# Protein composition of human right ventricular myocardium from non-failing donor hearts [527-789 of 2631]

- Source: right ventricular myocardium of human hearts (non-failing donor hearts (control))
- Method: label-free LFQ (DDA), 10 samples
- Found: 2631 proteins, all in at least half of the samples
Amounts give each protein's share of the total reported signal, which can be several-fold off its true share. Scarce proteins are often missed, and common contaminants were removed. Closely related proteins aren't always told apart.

gene name,accession,protein,amount (ppm)
GPT,P24298,Alanine aminotransferase 1,180
IMPA1,P29218,Inositol monophosphatase 1,180
MYOM1,P52179,Myomesin-1,180
ADIPOQ,Q15848,Adiponectin,180
PCYOX1,Q9UHG3,Prenylcysteine oxidase 1,180
TPT1,P13693,Translationally-controlled tumor protein,180
ALDH4A1,P30038,"Delta-1-pyrroline-5-carboxylate dehydrogenase, mitochondrial",180
BSG,P35613,Basigin,180
TPD52L2,O43399,Tumor protein D54,180
ALDH9A1,P49189,4-trimethylaminobutyraldehyde dehydrogenase,180
CTSB,P07858,Cathepsin B,180
FTL,P02792,Ferritin light chain,180
SIRT3,Q9NTG7,"NAD-dependent protein deacetylase sirtuin-3, mitochondrial",180
IAH1,Q2TAA2,Isoamyl acetate-hydrolyzing esterase 1 homolog,180
RYR2,Q92736,Ryanodine receptor 2,180
PARVA,Q9NVD7,Alpha-parvin,180
AZGP1,P25311,Zinc-alpha-2-glycoprotein,180
PAFAH1B2,P68402,Platelet-activating factor acetylhydrolase IB subunit alpha2,180
RAN,P62826,GTP-binding nuclear protein Ran,170
IGKV4-1,P06312,Immunoglobulin kappa variable 4-1,170
CALU,O43852,Calumenin,170
NIPSNAP3B,Q9BS92,Protein NipSnap homolog 3B,170
HIGD2A,Q9BW72,"HIG1 domain family member 2A, mitochondrial",170
ANXA7,P20073,Annexin A7,170
SERPING1,P05155,Plasma protease C1 inhibitor,170
AHCY,P23526,Adenosylhomocysteinase,170
TMEM256,Q8N2U0,Transmembrane protein 256,170
MPST,P25325,3-mercaptopyruvate sulfurtransferase,170
A1BG,P04217,Alpha-1B-glycoprotein,170
SPR,P35270,Sepiapterin reductase,170
TXNL1,O43396,Thioredoxin-like protein 1,170
APOO,Q9BUR5,MICOS complex subunit MIC26,170
CALD1,Q05682,Caldesmon,170
PDCD6IP,Q8WUM4,Programmed cell death 6-interacting protein,170
DDAH2,O95865,Putative hydrolase DDAH2,170
HAGH,Q16775,"Hydroxyacylglutathione hydrolase, mitochondrial",170
NDUFB6,O95139,NADH dehydrogenase [ubiquinone] 1 beta subcomplex subunit 6,170
IDH1,O75874,Isocitrate dehydrogenase [NADP] cytoplasmic,170
DBI,P07108,Acyl-CoA-binding protein,170
MRPS9,P82933,Small ribosomal subunit protein uS9m,160
MPV17,P39210,Mitochondrial inner membrane protein Mpv17,160
PRXL2A,Q9BRX8,Peroxiredoxin-like 2A,160
HMGB1/HMGB1P1,P09429,High mobility group protein B1,160
SAR1A,Q9NR31,Small COPII coat GTPase SAR1A,160
STOML2,Q9UJZ1,"Stomatin-like protein 2, mitochondrial",160
NOL3,O60936,Nucleolar protein 3,160
DNM1L,O00429,Dynamin-1-like protein,160
PCBP1,Q15365,Poly(rC)-binding protein 1,160
FGF12,P61328,Fibroblast growth factor 12,160
ILVBL,A1L0T0,2-hydroxyacyl-CoA lyase 2,160
SORBS2,O94875,Sorbin and SH3 domain-containing protein 2,160
SLC27A1,Q6PCB7,Long-chain fatty acid transport protein 1,160
OPA3,Q9H6K4,Optic atrophy 3 protein,160
MIF,P14174,Macrophage migration inhibitory factor,160
AKR1C1,Q04828,Aldo-keto reductase family 1 member C1,160
MPI,P34949,Mannose-6-phosphate isomerase,160
CA2,P00918,Carbonic anhydrase 2,160
CRP,P02741,C-reactive protein,160
HIBCH,Q6NVY1,"3-hydroxyisobutyryl-CoA hydrolase, mitochondrial",160
ACTR3,P61158,Actin-related protein 3,160
SLMAP,Q14BN4,Sarcolemmal membrane-associated protein,160
CSTB,P04080,Cystatin-B,160
TTN,Q8WZ42,Titin,160
PSMB4,P28070,Proteasome subunit beta type-4,160
CPNE3,O75131,Copine-3,150
FUNDC2,Q9BWH2,FUN14 domain-containing protein 2,150
DCXR,Q7Z4W1,L-xylulose reductase,150
DBT,P11182,"Lipoamide acyltransferase component of branched-chain alpha-keto acid dehydrogenase complex, mitochondrial",150
RDH13,Q8NBN7,Retinol dehydrogenase 13,150
SPTBN1,Q01082,"Spectrin beta chain, non-erythrocytic 1",150
MTHFD1,P11586,"C-1-tetrahydrofolate synthase, cytoplasmic",150
RHOA,P61586,Transforming protein RhoA,150
SAMM50,Q9Y512,Sorting and assembly machinery component 50 homolog,150
TKT,P29401,Transketolase,150
MICOS13,Q5XKP0,MICOS complex subunit MIC13,150
ATIC,P31939,Bifunctional purine biosynthesis protein ATIC,150
CAVIN2,O95810,Caveolae-associated protein 2,150
PSMB3,P49720,Proteasome subunit beta type-3,150
CAP1,Q01518,Adenylyl cyclase-associated protein 1,150
ENOPH1,Q9UHY7,Enolase-phosphatase E1,150
PSMB7,Q99436,Proteasome subunit beta type-7,150
CLIC5,Q9NZA1,Chloride intracellular channel protein 5,150
BZW2,Q9Y6E2,eIF5-mimic protein 1,150
SLC25A5,P05141,ADP/ATP translocase 2,150
HIGD1A,Q9Y241,"HIG1 domain family member 1A, mitochondrial",150
LPP,Q93052,Lipoma-preferred partner,150
CES2,O00748,Cocaine esterase,150
TACO1,Q9BSH4,Translational activator of cytochrome c oxidase 1,150
PSMA6,P60900,Proteasome subunit alpha type-6,150
CAT,P04040,Catalase,150
OTUB1,Q96FW1,Ubiquitin thioesterase OTUB1,140
COQ5,Q5HYK3,"2-methoxy-6-polyprenyl-1,4-benzoquinol methylase, mitochondrial",140
CDS2,O95674,Phosphatidate cytidylyltransferase 2,140
ABHD10,Q9NUJ1,"Palmitoyl-protein thioesterase ABHD10, mitochondrial",140
EIF4A2,Q14240,Eukaryotic initiation factor 4A-II,140
S100A8,P05109,Protein S100-A8,140
EPM2A,O95278,Laforin,140
TUBB6,Q9BUF5,Tubulin beta-6 chain,140
PSMB2,P49721,Proteasome subunit beta type-2,140
MTAP,Q13126,S-methyl-5'-thioadenosine phosphorylase,140
HRG,P04196,Histidine-rich glycoprotein,140
LAP3,P28838,Cytosol aminopeptidase,140
RAD23B,P54727,UV excision repair protein RAD23 homolog B,140
PTGR2,Q8N8N7,Prostaglandin reductase 2,140
TAGLN,Q01995,Transgelin,140
SERPINH1,P50454,Serpin H1,140
ACAA1,P09110,"3-ketoacyl-CoA thiolase, peroxisomal",140
VAT1L,Q9HCJ6,Synaptic vesicle membrane protein VAT-1 homolog-like,140
SAR1B,Q9Y6B6,Small COPII coat GTPase SAR1B,140
CCT4,P50991,T-complex protein 1 subunit delta,140
LAMC1,P11047,Laminin subunit gamma-1,140
FLNA,P21333,Filamin-A,140
NCEH1,Q6PIU2,Neutral cholesterol ester hydrolase 1,140
USP14,P54578,Ubiquitin carboxyl-terminal hydrolase 14,140
PSMC4,P43686,26S proteasome regulatory subunit 6B,140
SEPTIN2,Q15019,Septin-2,140
ARPC1A,Q92747,Actin-related protein 2/3 complex subunit 1A,140
AASS,Q9UDR5,"Alpha-aminoadipic semialdehyde synthase, mitochondrial",140
CMBL,Q96DG6,Carboxymethylenebutenolidase homolog,140
MYH9,P35579,Myosin-9,140
L2HGDH,Q9H9P8,"L-2-hydroxyglutarate dehydrogenase, mitochondrial",140
TRAP1,Q12931,"Heat shock protein 75 kDa, mitochondrial",140
APCS,P02743,Serum amyloid P-component,140
HSPA4,P34932,Heat shock 70 kDa protein 4,140
PRELP,P51888,Prolargin,140
MAP4,P27816,Microtubule-associated protein 4,140
FLOT1,O75955,Flotillin-1,140
FGB,P02675,Fibrinogen beta chain,130
ARHGAP1,Q07960,Rho GTPase-activating protein 1,130
PITRM1,Q5JRX3,"Presequence protease, mitochondrial",130
CAPN1,P07384,Calpain-1 catalytic subunit,130
PPP2R2A,P63151,Serine/threonine-protein phosphatase 2A 55 kDa regulatory subunit B alpha isoform,130
AHSA1,O95433,Activator of 90 kDa heat shock protein ATPase homolog 1,130
ARL3,P36405,ADP-ribosylation factor-like protein 3,130
DCTN1,Q14203,Dynactin subunit 1,130
TAGLN2,P37802,Transgelin-2,130
HDHD2,Q9H0R4,Haloacid dehalogenase-like hydrolase domain-containing protein 2,130
PPIF,P30405,"Peptidyl-prolyl cis-trans isomerase F, mitochondrial",130
ABHD11,Q8NFV4,sn-1-specific diacylglycerol lipase ABHD11,130
ITIH4,Q14624,Inter-alpha-trypsin inhibitor heavy chain H4,130
RAB11B/RAB11A,Q15907,Ras-related protein Rab-11B,130
DCN,P07585,Decorin,130
MYPN,Q86TC9,Myopalladin,130
PPP2CA,P67775,Serine/threonine-protein phosphatase 2A catalytic subunit alpha isoform,130
PRMT1,Q99873,Protein arginine N-methyltransferase 1,130
ATP5PF,P18859,"ATP synthase peripheral stalk subunit F6, mitochondrial",130
NDUFA7,O95182,NADH dehydrogenase [ubiquinone] 1 alpha subcomplex subunit 7,130
SERPINF2,P08697,Alpha-2-antiplasmin,130
SPRYD4,Q8WW59,SPRY domain-containing protein 4,130
CUTA,O60888,Protein CutA,130
NID1,P14543,Nidogen-1,130
PGD,P52209,"6-phosphogluconate dehydrogenase, decarboxylating",130
CTNNA3,Q9UI47,Catenin alpha-3,130
REXO2,Q9Y3B8,"Oligoribonuclease, mitochondrial",130
CDC42,P60953,Cell division control protein 42 homolog,130
UQCC2,Q9BRT2,Ubiquinol-cytochrome c reductase complex assembly factor 2,130
SSBP1,Q04837,"Single-stranded DNA-binding protein, mitochondrial",120
DYNLL2,Q96FJ2,"Dynein light chain 2, cytoplasmic",120
OGN,P20774,Mimecan,120
ACAD9,Q9H845,"Complex I assembly factor ACAD9, mitochondrial",120
TMEM143,Q96AN5,Transmembrane protein 143,120
KNG1,P01042,Kininogen-1,120
COPS3,Q9UNS2,COP9 signalosome complex subunit 3,120
FKBP3,Q00688,Peptidyl-prolyl cis-trans isomerase FKBP3,120
PMPCB,O75439,Mitochondrial-processing peptidase subunit beta,120
PSMA4,P25789,Proteasome subunit alpha type-4,120
ACTR1B,P42025,Beta-centractin,120
PSMD11,O00231,26S proteasome non-ATPase regulatory subunit 11,120
PPA1,Q15181,Inorganic pyrophosphatase,120
PSMC5,P62195,26S proteasome regulatory subunit 8,120
SEPTIN7,Q16181,Septin-7,120
GALK1,P51570,Galactokinase,120
PSMD7,P51665,26S proteasome non-ATPase regulatory subunit 7,120
TALDO1,P37837,Transaldolase,120
ME3,Q16798,"NADP-dependent malic enzyme, mitochondrial",120
PGRMC2,O15173,Membrane-associated progesterone receptor component 2,120
LANCL1,O43813,Glutathione S-transferase LANCL1,120
TUBB4A,P04350,Tubulin beta-4A chain,120
CLTC,Q00610,Clathrin heavy chain 1,120
SDHC,Q99643,"Succinate dehydrogenase cytochrome b560 subunit, mitochondrial",120
NEBL,O76041,Nebulette,120
SGCD,Q92629,Delta-sarcoglycan,120
TMEM109,Q9BVC6,Voltage-gated monoatomic cation channel TMEM109,120
S100A9,P06702,Protein S100-A9,120
PSMA1,P25786,Proteasome subunit alpha type-1,120
NQO2,P16083,Ribosyldihydronicotinamide dehydrogenase [quinone],120
EPRS1,P07814,Bifunctional glutamate/proline--tRNA ligase,120
PEA15,Q15121,Astrocytic phosphoprotein PEA-15,120
PPP5C,P53041,Serine/threonine-protein phosphatase 5,110
ACTA1,P68133,"Actin, alpha skeletal muscle",110
GCN1,Q92616,Stalled ribosome sensor GCN1,110
PDK2,Q15119,"[Pyruvate dehydrogenase (acetyl-transferring)] kinase isozyme 2, mitochondrial",110
TMEM65,Q6PI78,Transmembrane protein 65,110
LMAN1,P49257,Protein ERGIC-53,110
MYL6,P60660,Myosin light polypeptide 6,110
KIF5B,P33176,Kinesin-1 heavy chain,110
SAA2,P0DJI9,Serum amyloid A-2 protein,110
MMUT,P22033,"Methylmalonyl-CoA mutase, mitochondrial",110
B2M,P61769,Beta-2-microglobulin,110
LAMB2,P55268,Laminin subunit beta-2,110
PSMD14,O00487,26S proteasome non-ATPase regulatory subunit 14,110
RAB21,Q9UL25,Ras-related protein Rab-21,110
STOM,P27105,Stomatin,110
RRAS,P10301,Ras-related protein R-Ras,110
RAB2A,P61019,Ras-related protein Rab-2A,110
USP5,P45974,Ubiquitin carboxyl-terminal hydrolase 5,110
VBP1,P61758,Prefoldin subunit 3,110
APMAP,Q9HDC9,Adipocyte plasma membrane-associated protein,110
RAB10,P61026,Ras-related protein Rab-10,110
TOM1L2,Q6ZVM7,TOM1-like protein 2,110
PPP1R12B,O60237,Protein phosphatase 1 regulatory subunit 12B,110
NHLRC2,Q8NBF2,NHL repeat-containing protein 2,110
FN3K,Q9H479,Fructosamine-3-kinase,110
C9,P02748,Complement component C9,110
XPNPEP1,Q9NQW7,Xaa-Pro aminopeptidase 1,110
PSMC1,P62191,26S proteasome regulatory subunit 4,110
CDC37,Q16543,Hsp90 co-chaperone Cdc37,110
ACTN4,O43707,Alpha-actinin-4,110
PREP,P48147,Prolyl endopeptidase,110
TIMM50,Q3ZCQ8,Mitochondrial import inner membrane translocase subunit TIM50,110
UNC45B,Q8IWX7,Protein unc-45 homolog B,110
UBE2L3,P68036,Ubiquitin-conjugating enzyme E2 L3,110
NAPA,P54920,Alpha-soluble NSF attachment protein,110
NAP1L1,P55209,Nucleosome assembly protein 1-like 1,110
COMTD1,Q86VU5,Catechol O-methyltransferase domain-containing protein 1,110
CMPK1,P30085,UMP-CMP kinase,110
FAHD2A,Q96GK7,"Oxaloacetate tautomerase FAHD2A, mitochondrial",110
FXN,Q16595,"Frataxin, mitochondrial",110
CZIB,Q9NWV4,CXXC motif containing zinc binding protein,110
DMD,P11532,Dystrophin,110
YWHAB,P31946,14-3-3 protein beta/alpha,110
RAC1/RAC3,P63000,Ras-related C3 botulinum toxin substrate 1,100
ITGA7,Q13683,Integrin alpha-7,100
EPDR1,Q9UM22,Mammalian ependymin-related protein 1,100
TPR,P12270,Nucleoprotein TPR,100
NIPSNAP1,Q9BPW8,Protein NipSnap homolog 1,100
KPNA4,O00629,Importin subunit alpha-3,100
PRKCSH,P14314,Glucosidase 2 subunit beta,100
TUBA8,Q9NY65,Tubulin alpha-8 chain,100
BCKDHB,P21953,"2-oxoisovalerate dehydrogenase subunit beta, mitochondrial",100
SH3BGRL3,Q9H299,SH3 domain-binding glutamic acid-rich-like protein 3,100
NID2,Q14112,Nidogen-2,100
PCBD1,P61457,Pterin-4-alpha-carbinolamine dehydratase,100
ARMC1,Q9NVT9,Armadillo repeat-containing protein 1,100
ABCB7,O75027,"Iron-sulfur clusters transporter ABCB7, mitochondrial",100
PFKL,P17858,"ATP-dependent 6-phosphofructokinase, liver type",100
REEP5,Q00765,Receptor expression-enhancing protein 5,100
CCT5,P48643,T-complex protein 1 subunit epsilon,100
SERPINB6,P35237,Serpin B6,100
ACTN1,P12814,Alpha-actinin-1,100
APOD,P05090,Apolipoprotein D,100
AUH,Q13825,"Methylglutaconyl-CoA hydratase, mitochondrial",100
LGALS3,P17931,Galectin-3,100
PGP,A6NDG6,Glycerol-3-phosphate phosphatase,100
COL6A1,P12109,Collagen alpha-1(VI) chain,100
CTNNA1,P35221,Catenin alpha-1,99
TWF2,Q6IBS0,Twinfilin-2,99
TXNRD1,Q16881,"Thioredoxin reductase 1, cytoplasmic",99
TANGO2,Q6ICL3,Transport and Golgi organization protein 2 homolog,99
FARSA,Q9Y285,Phenylalanine--tRNA ligase alpha subunit,98
PTGDS,P41222,Prostaglandin-H2 D-isomerase,98
HDHD5,Q9BXW7,Haloacid dehalogenase-like hydrolase domain-containing 5,98
ITIH2,P19823,Inter-alpha-trypsin inhibitor heavy chain H2,98